**Aldo/keto reductase (SCO2377) in Streptomyces coelicolor**

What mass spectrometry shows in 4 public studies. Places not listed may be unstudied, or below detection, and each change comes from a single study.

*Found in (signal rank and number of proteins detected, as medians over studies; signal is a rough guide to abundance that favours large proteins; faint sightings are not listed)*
  cultured cells | no. 270 of 2000 (3 studies, 220 to 1300)

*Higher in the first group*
  strain 2H1I vs wild type — Streptomyces coelicolor colonies grown on SFM agar — 1.5x (n=3)
  strain 8H1B vs wild type — Streptomyces coelicolor colonies grown on SFM agar — 1.7x (n=3)
  strain 9H1A vs wild type — Streptomyces coelicolor colonies grown on SFM agar — 1.8x (n=3)
  strain 9H1B vs wild type — Streptomyces coelicolor colonies grown on SFM agar — 1.8x (n=3)

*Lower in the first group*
  65 h vs 33 h after inoculation (after vs before phosphate depletion) — mycelium of Streptomyces coelicolor M1152 from batch fermentations — 18x (n=3)